## SNAPIN – SNARE-associated protein Snapin, Macaca fascicularis

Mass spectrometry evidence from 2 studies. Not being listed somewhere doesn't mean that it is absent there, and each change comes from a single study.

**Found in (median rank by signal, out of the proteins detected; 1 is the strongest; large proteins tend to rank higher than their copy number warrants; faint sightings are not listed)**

spinal cord | rank 2100 of 5200 (1 study)
cerebral cortex | rank 3000 of 5300 (1 study)

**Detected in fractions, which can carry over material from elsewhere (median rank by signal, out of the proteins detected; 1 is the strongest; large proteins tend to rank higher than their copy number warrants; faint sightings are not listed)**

cerebral cortex, synaptosomes | rank 1800 of 7900 (1 study)